Immunoglobulin heavy variable 1-22 (Ighv1-22) in Mus musculus

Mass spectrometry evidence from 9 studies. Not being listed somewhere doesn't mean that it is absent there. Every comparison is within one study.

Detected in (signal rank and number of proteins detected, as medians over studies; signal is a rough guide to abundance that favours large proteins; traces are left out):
* blood serum	no. 190 of 660 (2 studies, 160 to 220)
* afferent mesenteric lymph	no. 190 of 330 (1 study)
* efferent mesenteric lymph	no. 210 of 350 (1 study)
* blood plasma	no. 460 of 750 (2 studies, 200 to 720)
* synovial fluid	no. 1200 of 2000 (1 study)
* testis	no. 4100 of 9600 (2 studies, 2400 to 5800)
* liver	no. 4600 of 7200 (2 studies, 4100 to 5000)